# Mix23 (Protein MIX23), Cricetulus griseus

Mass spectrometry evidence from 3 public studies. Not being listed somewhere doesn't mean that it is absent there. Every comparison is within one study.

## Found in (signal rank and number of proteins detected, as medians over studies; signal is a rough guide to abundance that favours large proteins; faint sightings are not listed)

- CHO cells	no. 700 of 1100 (1 study)
- CHO-K1 cells	no. 1700 of 3100 (2 studies, 370 to 3100)

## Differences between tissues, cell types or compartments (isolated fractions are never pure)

- small extracellular vesicles vs soluble host cell protein, late death phase [Cricetulus griseus CHO-K1 cells]: quantified only in HCP late death (n=2)